== Human serum metabolites 22 hours after a race walk compared with before exercise, negative-ion LC-MS ==

Male student race walkers gave fasting blood before a race-walking session and again, fasting, the next morning, 22 hours after the exercise. Serum small molecules were extracted with methanol and profiled by untargeted reversed-phase LC-MS in negative ion mode. Both samples were taken at the same morning hour, so the comparison reflects recovery from the exercise plus whatever the athletes ate and did in between.

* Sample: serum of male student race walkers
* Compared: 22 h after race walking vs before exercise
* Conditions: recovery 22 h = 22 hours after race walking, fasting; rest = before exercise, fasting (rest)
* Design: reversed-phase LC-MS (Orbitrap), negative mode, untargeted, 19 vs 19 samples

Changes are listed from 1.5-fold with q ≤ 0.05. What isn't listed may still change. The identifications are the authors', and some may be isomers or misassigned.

Of 220 compounds tested, 2 were higher and 1 lower in “recovery 22 h” than in “rest”.

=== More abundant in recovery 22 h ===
compound	fold	q
Daidzein	3-fold	0.04
12,13-DHOME	1.6-fold	0.02

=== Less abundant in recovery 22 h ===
molecule	fold	q
Methyldodecanoic acid	2.4-fold	0.04

Few metabolites pass the test between the two fasting mornings. Daidzein is a soy isoflavone that comes only from the diet, so its rise most likely reflects meals eaten after the exercise rather than the exercise itself. 12,13-DHOME is a diol formed from linoleic acid by epoxide hydrolase activity.